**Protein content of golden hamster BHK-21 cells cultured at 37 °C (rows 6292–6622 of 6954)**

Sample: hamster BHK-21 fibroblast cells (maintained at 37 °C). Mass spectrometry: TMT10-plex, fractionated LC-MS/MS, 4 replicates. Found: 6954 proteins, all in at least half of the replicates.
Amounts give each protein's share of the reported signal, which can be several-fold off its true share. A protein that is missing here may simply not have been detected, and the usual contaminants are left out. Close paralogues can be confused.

| symbol | name | abundance (ppm) |
| --- | --- | --- |
| Fxyd1 | FXYD domain-containing ion transport regulator | 4.9 |
| LOC106023214 | Zinc finger protein 592 | 4.9 |
| Fgfr1op2 | FGFR1 oncogene partner 2 isoform X2 | 4.9 |
| Med28 | Mediator of RNA polymerase II transcription subunit 28 | 4.9 |
| Fbxo28 | F-box only protein 28 isoform X1 | 4.9 |
| Trpm6 | non-specific serine/threonine protein kinase | 4.9 |
| Cenpm | Centromere protein M | 4.9 |
| Cyhr1 | Cysteine and histidine-rich protein 1 isoform X2 | 4.9 |
| Plekha2 | Pleckstrin homology domain-containing family A member 2 | 4.9 |
| Ambra1 | Activating molecule in BECN1-regulated autophagy protein 1 | 4.9 |
| Scn1b | Sodium channel subunit beta-1 | 4.9 |
| Ubash3b | Ubiquitin-associated and SH3 domain-containing protein B | 4.9 |
| LOC110341941 | VPS35 endosomal protein-sorting factor-like | 4.9 |
| St7 | Suppressor of tumorigenicity 7 protein isoform X1 | 4.9 |
| Mnd1 | Meiotic nuclear division protein 1 homolog | 4.9 |
| Pias4 | E3 SUMO-protein ligase PIAS4 isoform X2 | 4.9 |
| Rcan3 | Calcipressin-3 | 4.9 |
| Trim2 | Tripartite motif-containing protein 2 | 4.9 |
| Bclaf1 | Bcl-2-associated transcription factor 1 isoform X2 | 4.8 |
| Gpsm2 | G-protein-signaling modulator 2 isoform X2 | 4.8 |
| Rida | 2-iminobutanoate/2-iminopropanoate deaminase | 4.8 |
| LOC101828052 | Uncharacterized protein LOC101828052 | 4.8 |
| Pbx2 | Pre-B-cell leukemia transcription factor 2 | 4.8 |
| Znf512b | Zinc finger protein 512B isoform X3 | 4.8 |
| Dis3l | DIS3-like exonuclease 1 | 4.8 |
| Zbtb40 | Zinc finger and BTB domain-containing protein 40 isoform X3 | 4.8 |
| Mlx | Max-like protein X isoform X3 | 4.8 |
| Rc3h1 | RING-type E3 ubiquitin transferase | 4.8 |
| Rufy3 | Protein RUFY3 isoform X3 | 4.7 |
| Ankzf1 | Ankyrin repeat and zinc finger domain-containing protein 1 | 4.7 |
| Slc25a36 | Solute carrier family 25 member 36 | 4.7 |
| Tab3 | TGF-beta-activated kinase 1 and MAP3K7-binding protein 3 isoform X2 | 4.7 |
| Emc1 | ER membrane protein complex subunit 1 | 4.7 |
| LOC101828779 | Zinc finger protein 665-like isoform X2 | 4.7 |
| St14 | Suppressor of tumorigenicity 14 protein homolog | 4.7 |
| LOC101828100 | U3 small nucleolar RNA-associated protein 14 homolog B-like | 4.7 |
| Myo18b | Unconventional myosin-XVIIIb | 4.7 |
| Tmem173 | Stimulator of interferon genes protein | 4.7 |
| Gpn3 | GPN-loop GTPase 3 | 4.7 |
| Ttc19 | Tetratricopeptide repeat protein 19 mitochondrial isoform X2 | 4.7 |
| Cep83 | Centrosomal protein of 83 kDa isoform X2 | 4.7 |
| Gtf2ird1 | General transcription factor II-I repeat domain-containing protein 1 | 4.7 |
| Med30 | Mediator of RNA polymerase II transcription subunit 30 | 4.7 |
| LOC101831149 | Carboxylic ester hydrolase | 4.7 |
| Casp9 | Caspase-9 | 4.6 |
| LOC101844521 | Class II histocompatibility antigen M beta 1 chain | 4.6 |
| Srebf2 | Sterol regulatory element-binding protein 2 | 4.6 |
| Ift46 | Intraflagellar transport protein 46 homolog | 4.6 |
| Rrn3 | RNA polymerase I-specific transcription initiation factor RRN3 | 4.6 |
| Atp23 | Mitochondrial inner membrane protease ATP23 | 4.6 |
| Mcl1 | Induced myeloid leukemia cell differentiation protein Mcl-1 | 4.6 |
| Gjc1 | Gap junction protein | 4.6 |
| Kif21a | Kinesin-like protein KIF21A isoform X10 | 4.6 |
| Lats1 | non-specific serine/threonine protein kinase | 4.6 |
| Mtrf1 | Peptide chain release factor 1 mitochondrial | 4.5 |
| Wdr59 | WD repeat-containing protein 59 | 4.5 |
| LOC101830409 | Probable hydrolase PNKD | 4.5 |
| LOC101844099 | Serine/threonine-protein phosphatase 4 regulatory subunit 1 | 4.5 |
| Arid4a | AT-rich interactive domain-containing protein 4A | 4.5 |
| Mtmr10 | Myotubularin-related protein 10 | 4.5 |
| Stard4 | StAR-related lipid transfer protein 4 | 4.5 |
| Mus81 | Crossover junction endonuclease MUS81 | 4.5 |
| Ggnbp2 | Gametogenetin-binding protein 2 | 4.5 |
| LOC101842766 | Very low-density lipoprotein receptor isoform X2 | 4.5 |
| Fbxo21 | F-box only protein 21 isoform X2 | 4.5 |
| Ets1 | Protein C-ets-1 isoform X3 | 4.5 |
| Thap12 | 52 kDa repressor of the inhibitor of the protein kinase | 4.5 |
| Rgcc | Regulator of cell cycle RGCC | 4.5 |
| Tbc1d9 | TBC1 domain family member 9 | 4.5 |
| CUNH1orf27 | Protein odr-4 homolog | 4.4 |
| Zbtb20 | Zinc finger and BTB domain-containing protein 20 isoform X1 | 4.4 |
| Tanc2 | Protein TANC2 | 4.4 |
| COL6A3 | Collagen alpha-3(VI) chain precursor | 4.4 |
| Ube2b | Ubiquitin-conjugating enzyme E2 B | 4.4 |
| Eef1a2 | Elongation factor 1-alpha | 4.4 |
| LOC101831167 | Cytochrome P450 4F6 isoform X1 | 4.4 |
| Retsat | All-trans-retinol 13 14-reductase | 4.4 |
| Ndufb11 | NADH dehydrogenase [ubiquinone] 1 beta subcomplex subunit 11 mitochondrial | 4.4 |
| Psmc3ip | Homologous-pairing protein 2 homolog | 4.4 |
| Bin3 | Bridging integrator 3 isoform X1 | 4.4 |
| CUNH19orf12 | Protein C19orf12 homolog isoform X3 | 4.4 |
| LOC101823081 | Tripartite motif-containing protein 30A-like | 4.4 |
| LOC101825986 | protein-tyrosine-phosphatase | 4.4 |
| Fanca | Fanconi anemia group A protein | 4.4 |
| Rsbn1l | Round spermatid basic protein 1-like protein | 4.4 |
| Kctd1 | BTB/POZ domain-containing protein KCTD1 isoform X1 | 4.4 |
| Szt2 | Protein SZT2 isoform X3 | 4.4 |
| Tmem94 | Transmembrane protein 94 isoform X4 | 4.3 |
| Zzz3 | ZZ-type zinc finger-containing protein 3 isoform X2 | 4.3 |
| Chchd2 | Coiled-coil-helix-coiled-coil-helix domain-containing protein 2 | 4.3 |
| Yif1a | Protein YIF1 | 4.3 |
| Pcbp3 | Poly(RC)-binding protein 3 isoform X6 | 4.3 |
| Klhl20 | Kelch-like protein 20 | 4.3 |
| Rab3a | Ras-related protein Rab-3 | 4.3 |
| LOC101822815 | Tripartite motif-containing protein 30A-like | 4.3 |
| LOC101832785 | Eukaryotic translation initiation factor 4C | 4.3 |
| Mast2 | non-specific serine/threonine protein kinase | 4.2 |
| Mtcl1 | Microtubule cross-linking factor 1 | 4.2 |
| Mybbp1a | Myb-binding protein 1A isoform X1 | 4.2 |
| Ercc1 | DNA excision repair protein ERCC-1 | 4.2 |
| Pwwp2a | PWWP domain-containing protein 2A isoform X2 | 4.2 |
| Dgkh | Diacylglycerol kinase | 4.2 |
| Asnsd1 | Asparagine synthetase domain-containing protein 1 | 4.2 |
| Rad54l2 | Helicase ARIP4 | 4.2 |
| Plekha8 | Pleckstrin homology domain-containing family A member 8 | 4.2 |
| Elovl6 | Elongation of very long chain fatty acids protein 6 | 4.2 |
| Ccne1 | G1/S-specific cyclin-E1 | 4.2 |
| Mtg2 | Mitochondrial ribosome-associated GTPase 2 | 4.2 |
| Tfap4 | Transcription factor AP-4 | 4.1 |
| Lysmd1 | LysM and putative peptidoglycan-binding domain-containing protein 1 | 4.1 |
| Adck1 | AarF domain-containing protein kinase 1 | 4.1 |
| Bloc1s3 | Biogenesis of lysosome-related organelles complex 1 subunit 3 | 4.1 |
| LOC101839482 | Iron-sulfur protein NUBPL | 4.1 |
| Rhbdf2 | Inactive rhomboid protein | 4.1 |
| Iqce | IQ domain-containing protein E isoform X2 | 4.1 |
| Stk16 | non-specific serine/threonine protein kinase | 4.1 |
| LOC106022874 | Clusterin-associated protein 1 isoform X2 | 4.1 |
| Fam160a2 | FHF complex subunit HOOK-interacting protein 1B | 4.1 |
| Abi2 | Abl interactor 2 isoform X3 | 4.1 |
| Wdr13 | WD repeat-containing protein 13 isoform X2 | 4.1 |
| Rnaseh1 | Ribonuclease H1 | 4.1 |
| CUNH20orf27 | Adipose-secreted signaling protein | 4.1 |
| Tdg | G/T mismatch-specific thymine DNA glycosylase | 4 |
| Trub2 | Probable tRNA pseudouridine synthase 2 | 4 |
| Rlf | Zinc finger protein Rlf isoform X1 | 4 |
| Tnnc1 | Troponin C slow skeletal and cardiac muscles | 4 |
| Zbtb14 | Zinc finger and BTB domain-containing protein 14 | 4 |
| Nus1 | ditrans polycis-polyprenyl diphosphate synthase [(2E 6E)-farnesyldiphosphate specific] | 4 |
| Rps27l | 40S ribosomal protein S27 | 4 |
| Ncoa1 | Nuclear receptor coactivator | 4 |
| LOC101830438 | Cytochrome P450 2J3-like isoform X1 | 4 |
| Ptpre | Receptor-type tyrosine-protein phosphatase epsilon isoform X2 | 4 |
| Dph5 | Diphthine methyl ester synthase | 4 |
| Tcf4 | Transcription factor 4 | 4 |
| Atxn2l | Ataxin-2-like protein isoform X4 | 4 |
| CUNH16orf87 | UPF0547 protein C16orf87 homolog | 4 |
| Coq10b | Coenzyme Q-binding protein COQ10 homolog B mitochondrial | 3.9 |
| Cdca5 | Sororin | 3.9 |
| Fam118b | Protein FAM118B | 3.9 |
| Cript | Cysteine-rich PDZ-binding protein | 3.9 |
| LOC110339747 | Small ribosomal subunit protein mS31 | 3.9 |
| Plekha5 | Pleckstrin homology domain-containing family A member 5 | 3.9 |
| Gpatch2 | G patch domain-containing protein 2 isoform X2 | 3.9 |
| Sptbn1 | Spectrin beta chain | 3.9 |
| Esco2 | N-acetyltransferase ESCO2 | 3.9 |
| Cabin1 | Calcineurin-binding protein cabin-1 | 3.9 |
| Senp5 | Sentrin-specific protease 5 isoform X3 | 3.9 |
| Ubc | Polyubiquitin-C | 3.9 |
| Gid8 | Glucose-induced degradation protein 8 homolog | 3.9 |
| Tmem104 | Transmembrane protein 104 | 3.8 |
| LOC101834013 | Histone H3.3-like | 3.8 |
| C2cd5 | C2 domain-containing protein 5 | 3.8 |
| Shprh | E3 ubiquitin-protein ligase SHPRH | 3.8 |
| Snx11 | Sorting nexin-11 | 3.8 |
| Galnt3 | Polypeptide N-acetylgalactosaminyltransferase | 3.8 |
| Sphk2 | Sphingosine kinase 2 isoform X2 | 3.8 |
| Clic5 | Chloride intracellular channel protein | 3.8 |
| Wdr62 | WD repeat-containing protein 62 isoform X3 | 3.8 |
| Smtn | Smoothelin | 3.8 |
| Magohb | Protein mago nashi homolog 2 | 3.7 |
| Tpd52l2 | Tumor protein D54 isoform X8 | 3.7 |
| Myo15a | Unconventional myosin-XV | 3.7 |
| Tysnd1 | Peroxisomal leader peptide-processing protease | 3.7 |
| Rpain | RPA-interacting protein isoform X1 | 3.7 |
| Baiap2 | Brain-specific angiogenesis inhibitor 1-associated protein 2 | 3.7 |
| Daam2 | Disheveled-associated activator of morphogenesis 2 isoform X2 | 3.7 |
| Aamdc | Mth938 domain-containing protein | 3.7 |
| Dab2ip | Disabled homolog 2-interacting protein isoform X11 | 3.7 |
| Laptm4b | Lysosomal-associated transmembrane protein 4B | 3.7 |
| Selenom | Selenoprotein M | 3.7 |
| Ldhb | L-lactate dehydrogenase | 3.7 |
| CUNH19orf54 | Actin maturation protease | 3.7 |
| Naa10 | N-terminal amino-acid N(alpha)-acetyltransferase NatA | 3.7 |
| Ptprg | protein-tyrosine-phosphatase | 3.7 |
| Pitpnm1 | Membrane-associated phosphatidylinositol transfer protein 1 isoform X3 | 3.7 |
| Plcd1 | Phosphoinositide phospholipase C | 3.7 |
| Apbb1 | Amyloid beta A4 precursor protein-binding family B member 1 isoform X2 | 3.6 |
| Sema3b | Semaphorin-3B | 3.6 |
| Mlxip | MLX-interacting protein | 3.6 |
| LOC101839265 | Protein LDOC1 | 3.6 |
| Timm8a | Mitochondrial import inner membrane translocase subunit | 3.6 |
| LOC101838995 | Protein LDOC1 | 3.6 |
| Birc5 | Baculoviral IAP repeat-containing protein 5 | 3.6 |
| Engase | mannosyl-glycoprotein endo-beta-N-acetylglucosaminidase | 3.6 |
| Efnb2 | Ephrin-B2 | 3.6 |
| Adam15 | Disintegrin and metalloproteinase domain-containing protein 15 isoform X5 | 3.6 |
| Sh3bp5l | SH3 domain-binding protein 5 | 3.6 |
| Usp38 | ubiquitinyl hydrolase 1 | 3.6 |
| Tpst2 | Protein-tyrosine sulfotransferase | 3.6 |
| Rps6ka6 | Ribosomal protein S6 kinase | 3.6 |
| Pdlim5 | PDZ and LIM domain protein 5 isoform X2 | 3.6 |
| Phtf2 | Homeodomain transcription factor 2 isoform X1 | 3.5 |
| Atat1 | Alpha-tubulin N-acetyltransferase 1 | 3.5 |
| Tfb1m | rRNA adenine N(6)-methyltransferase | 3.5 |
| LOC101822885 | C-type lectin domain family 2 member D11-like | 3.5 |
| Wdr41 | WD repeat-containing protein 41 isoform X2 | 3.5 |
| Dusp11 | RNA/RNP complex-1-interacting phosphatase isoform X1 | 3.5 |
| Fam234b | Protein FAM234B isoform X3 | 3.5 |
| Taok2 | non-specific serine/threonine protein kinase | 3.5 |
| Mtrr | Methionine synthase reductase | 3.5 |
| Mink1 | non-specific serine/threonine protein kinase | 3.5 |
| Tmem160 | Transmembrane protein 160 isoform X1 | 3.5 |
| Crybg3 | Very large A-kinase anchor protein isoform X1 | 3.4 |
| Trappc2 | Trafficking protein particle complex subunit 2 | 3.4 |
| Rhod | Rho-related GTP-binding protein RhoD | 3.4 |
| Tmem256 | Transmembrane protein 256 | 3.4 |
| Kptn | Kaptin isoform X2 | 3.4 |
| Alg6 | Alpha-1 3-glucosyltransferase | 3.4 |
| Tmem38b | Trimeric intracellular cation channel type B | 3.4 |
| LOC106022258 | Zinc finger protein 878-like | 3.4 |
| Avl9 | Late secretory pathway protein AVL9 homolog isoform X2 | 3.4 |
| Wdr20 | WD repeat-containing protein 20 isoform X2 | 3.4 |
| Ltbr | Tumor necrosis factor receptor superfamily member 3 | 3.4 |
| Peli2 | E3 ubiquitin-protein ligase pellino homolog | 3.4 |
| Atg4a | Cysteine protease | 3.4 |
| Uhrf1bp1 | UHRF1-binding protein 1 | 3.4 |
| Sesn3 | Sestrin-3 | 3.4 |
| Pou2f1 | POU domain protein | 3.4 |
| Trim11 | E3 ubiquitin-protein ligase TRIM11 isoform X3 | 3.4 |
| Znf407 | Zinc finger protein 407 | 3.4 |
| Nr2c2ap | Nuclear receptor 2C2-associated protein | 3.4 |
| LOC101834989 | Interferon-inducible GTPase 1-like | 3.4 |
| Ankrd12 | Ankyrin repeat domain-containing protein 12 | 3.3 |
| Pitpnc1 | Cytoplasmic phosphatidylinositol transfer protein 1 isoform X2 | 3.3 |
| LOC110340293 | Phosphoglycerate kinase | 3.3 |
| Cptp | Ceramide-1-phosphate transfer protein | 3.3 |
| Ptrhd1 | peptidyl-tRNA hydrolase | 3.3 |
| LOC101835019 | Intraflagellar transport protein 140 homolog | 3.3 |
| Slc35b3 | Adenosine 3'-phospho 5'-phosphosulfate transporter 2 | 3.3 |
| Uso1 | General vesicular transport factor p115 | 3.3 |
| Mrpl52 | Large ribosomal subunit protein mL52 | 3.3 |
| Ssbp3 | Single-stranded DNA-binding protein 3 isoform X3 | 3.3 |
| Chpf | Hexosyltransferase | 3.3 |
| Ckap2l | Cytoskeleton-associated protein 2-like | 3.3 |
| Trim55 | Tripartite motif-containing protein 55 | 3.3 |
| Nck2 | Cytoplasmic protein | 3.3 |
| Ccdc102a | Coiled-coil domain-containing protein 102A | 3.3 |
| Lsm14b | Protein LSM14 homolog B isoform X4 | 3.3 |
| Tnks |  | 3.3 |
| Crtc1 | CREB-regulated transcription coactivator 1 | 3.2 |
| Sf1 | Splicing factor 1 | 3.2 |
| Rere | Arginine-glutamic acid dipeptide repeats protein isoform X5 | 3.2 |
| Rbpms | RNA-binding protein with multiple splicing isoform X3 | 3.2 |
| Smg5 | Nonsense-mediated mRNA decay factor | 3.2 |
| Rad9a | Cell cycle checkpoint control protein RAD9A isoform X2 | 3.2 |
| LOC101839541 | Small ribosomal subunit protein mS29 | 3.2 |
| Mtfr2 | Mitochondrial fission regulator | 3.2 |
| Acacb | acetyl-CoA carboxylase | 3.2 |
| Mbip | MAP3K12-binding inhibitory protein 1 isoform X2 | 3.2 |
| LOC101834256 | Caspase activity and apoptosis inhibitor 1-like | 3.2 |
| Cmtm3 | CKLF-like MARVEL transmembrane domain-containing protein 3 isoform X2 | 3.2 |
| Ccnc | Cyclin-C | 3.1 |
| Ovca2 | Esterase OVCA2 | 3.1 |
| Cenpt | Centromere protein T | 3.1 |
| Dzip3 | RING-type E3 ubiquitin transferase | 3.1 |
| Map4 | Microtubule-associated protein | 3.1 |
| Tcea2 | Transcription elongation factor | 3.1 |
| LOC101833251 | Sodium-dependent glucose transporter 1C-like | 3.1 |
| Tgfb3 | Transforming growth factor beta | 3.1 |
| Asb6 | Ankyrin repeat and SOCS box protein 6 | 3.1 |
| Evi5 | Ecotropic viral integration site 5 protein homolog | 3.1 |
| Timm10b | Mitochondrial import inner membrane translocase subunit | 3.1 |
| Nadk | NAD(+) kinase | 3.1 |
| Cep95 | Centrosomal protein of 95 kDa isoform X2 | 3 |
| Cbx2 | Chromobox protein homolog 2 | 3 |
| Eif4ebp1 | Eukaryotic translation initiation factor 4E-binding protein 1 | 3 |
| Slfn11 | Schlafen family member 11 isoform X2 | 3 |
| CUNH1orf112 | Uncharacterized protein C1orf112 homolog isoform X1 | 3 |
| Pigu | Phosphatidylinositol glycan anchor biosynthesis class U protein | 3 |
| Med29 | Mediator of RNA polymerase II transcription subunit 29 | 3 |
| St3gal1 | CMP-N-acetylneuraminate-beta-galactosamide-alpha-2 3-sialyltransferase 1 | 3 |
| Selenon | Selenoprotein N | 3 |
| L3mbtl3 | Lethal(3)malignant brain tumor-like protein 3 isoform X2 | 3 |
| Dclk1 | non-specific serine/threonine protein kinase | 3 |
| Cnst | Consortin | 3 |
| Mmadhc | Methylmalonic aciduria and homocystinuria type D protein mitochondrial | 3 |
| Pacs2 | Phosphofurin acidic cluster sorting protein 2 | 2.9 |
| LOC101841645 | LYR motif-containing protein 2 | 2.9 |
| Mbnl3 | Muscleblind-like protein 3 isoform X4 | 2.9 |
| Capns2 | Calpain small subunit 2 | 2.9 |
| Churc1 | Protein Churchill | 2.9 |
| Stk24 | non-specific serine/threonine protein kinase | 2.9 |
| Mfsd14b | Hippocampus abundant transcript-like protein 1 isoform X1 | 2.9 |
| Fmnl2 | Formin-like protein 2 isoform X5 | 2.9 |
| Dpy19l4 | Probable C-mannosyltransferase DPY19L4 isoform X2 | 2.9 |
| Taok3 | Serine/threonine-protein kinase TAO3 | 2.9 |
| Sptbn2 | Spectrin beta chain | 2.9 |
| Mcoln1 | Mucolipin-1 isoform X2 | 2.9 |
| Phka1 | Phosphorylase b kinase regulatory subunit | 2.9 |
| St6galnac4 | Alpha-N-acetyl-neuraminyl-2 3-beta-galactosyl-1 3-N-acetyl-galactosaminide alpha-2 6-sialyltransferase | 2.9 |
| Dip2c | Disco-interacting protein 2 homolog C isoform X4 | 2.9 |
| Usp54 | Inactive ubiquitin carboxyl-terminal hydrolase 54 | 2.9 |
| Lztr1 | Leucine-zipper-like transcriptional regulator 1 | 2.9 |
| Fbxo45 | F-box/SPRY domain-containing protein 1 | 2.9 |
| Eef2kmt | Protein-lysine N-methyltransferase EEF2KMT isoform X2 | 2.8 |
| Psen1 | Presenilin | 2.8 |
| Brd1 | Bromodomain-containing protein 1 isoform X5 | 2.8 |
| Ormdl1 | ORM1-like protein | 2.8 |
| Gramd4 | GRAM domain-containing protein 4 | 2.8 |
| Aspm | Abnormal spindle-like microcephaly-associated protein | 2.8 |
| Pank3 | Pantothenate kinase 3 | 2.8 |
| Dirc2 | Disrupted in renal carcinoma protein 2 | 2.8 |
| Snapin | SNARE-associated protein Snapin | 2.8 |
| Natd1 | Protein NATD1 | 2.8 |
| Lsm1 | U6 snRNA-associated Sm-like protein LSm1 | 2.8 |
| Aloxe3 | Hydroperoxide isomerase ALOXE3 | 2.8 |
| Hdac9 | histone deacetylase | 2.8 |
| Hyal2 | Hyaluronidase | 2.8 |
| Slc19a1 | Reduced folate transporter | 2.8 |
| Tomm40l | Mitochondrial import receptor subunit TOM40B | 2.8 |
| Man1c1 | alpha-1 2-Mannosidase | 2.8 |
| Mest | Mesoderm-specific transcript homolog protein isoform X2 | 2.8 |
| Prdm10 | PR domain zinc finger protein 10 | 2.7 |
| Pex2 | Peroxisome biogenesis factor 2 | 2.7 |
| Rapgef2 | Rap guanine nucleotide exchange factor 2 | 2.7 |
| Ncoa2 | Nuclear receptor coactivator | 2.7 |
| Bicra | Glioma tumor suppressor candidate region gene 1 protein isoform X3 | 2.7 |
| LOC101832159 | zinc finger protein 883 | 2.7 |
| Rxra | Retinoic acid receptor RXR | 2.7 |
| Csnk1d | Casein kinase I isoform delta | 2.7 |
| LOC101840628 | vitamin-K-epoxide reductase (warfarin-sensitive) | 2.7 |
| Krt20 | Keratin type I cytoskeletal 20 | 2.7 |
| Tmem120b | Transmembrane protein 120B | 2.7 |
| Abhd17c | Alpha/beta hydrolase domain-containing protein 17C | 2.7 |
| Dapk2 | Death-associated protein kinase 2 isoform X2 | 2.7 |
| Upf1 | Regulator of nonsense transcripts 1 isoform X4 | 2.7 |
| Poc1b | POC1 centriolar protein homolog B | 2.6 |
| Ccdc71 | Coiled-coil domain-containing protein 71 | 2.6 |
| Phc1 | Polyhomeotic-like protein 1 | 2.6 |
| Mbnl1 | Muscleblind-like protein 1 isoform X10 | 2.6 |
| Wdr34 | WD repeat-containing protein 34 | 2.6 |